Title: Pyrroline-5-carboxylate reductase (Os01g0948400), Oryza sativa

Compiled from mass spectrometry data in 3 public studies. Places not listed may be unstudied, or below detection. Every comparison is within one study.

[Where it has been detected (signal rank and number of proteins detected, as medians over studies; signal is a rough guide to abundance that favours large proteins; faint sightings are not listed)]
• shoot; #1900 of 4300 (1 study)
• shoot (Oryza sativa with Rhizoctonia solani); #2000 of 4300 (1 study)
• leaf; #5100 of 8200 (2 studies, 3400 to 6700)